== CNAG_02577 – Ceramide very long chain fatty acid hydroxylase in Cryptococcus neoformans ==

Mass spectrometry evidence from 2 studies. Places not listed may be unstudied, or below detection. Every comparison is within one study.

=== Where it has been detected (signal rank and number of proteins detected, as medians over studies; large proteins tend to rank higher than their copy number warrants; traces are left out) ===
cultured cells; #1700 of 4400 (1 study)

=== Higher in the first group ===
Cryptococcus neoformans KN99 cells | DMEM at 37°C and 5% CO2 vs YPD at 30°C, wild type | 2.4x (n=4)

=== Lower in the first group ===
Cryptococcus neoformans serotype A strains cultured in YPD broth | latent isolate UgCl223 vs reference strain KN99α | 4.2x (n=4)